## Acylglycerol kinase, mitochondrial (Mulk), Drosophila melanogaster

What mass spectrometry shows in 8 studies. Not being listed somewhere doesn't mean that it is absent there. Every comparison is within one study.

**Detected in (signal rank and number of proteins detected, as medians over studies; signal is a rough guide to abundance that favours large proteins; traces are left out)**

• flight muscle: #790 of 2200 (1 study)
• head: #2300 of 5300 (3 studies, 2100 to 2500)
• testis: #2400 of 5700 (1 study)
• prepupa: #3100 of 6900 (1 study)
• larva: #3100 of 5100 (2 studies, 2800 to 3500)

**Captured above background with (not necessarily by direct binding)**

• Hrp48-GFP pull-down vs GFP alone [anti-GFP pull-downs from ovaries of transgenic Drosophila melanogaster flies]: quantified only in Hrp48 (n=3)